# CBS domain pair protein (SAUSA300_1524) in Staphylococcus aureus

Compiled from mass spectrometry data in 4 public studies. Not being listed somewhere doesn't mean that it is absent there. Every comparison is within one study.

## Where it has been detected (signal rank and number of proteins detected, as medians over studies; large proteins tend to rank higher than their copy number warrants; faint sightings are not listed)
• cultured cells [rank 850 of 1700 (4 studies, 460 to 1100)]

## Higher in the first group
• 6 µM L15 (5 h) vs DMSO [Staphylococcus aureus USA300 Lac (JE2) cells]: 2.1× (n=4)
• 6 h vs 3 h of growth [cells of Staphylococcus aureus USA300 LAC grown in TSB]: 1.6× (n=4)
• growth in milk vs growth on BHI [Staphylococcus aureus JE2 (MRSA) cultures grown on agar]: 1.9× (n=5)
• growth in milk vs growth on bovine serum [Staphylococcus aureus JE2 (MRSA) cultures grown on agar]: 1.6× (n=5)

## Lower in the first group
• 16 h vs 3 h of growth [secreted proteins from Staphylococcus aureus USA300 LAC cultures grown in TSB]: 2.6× (n=4)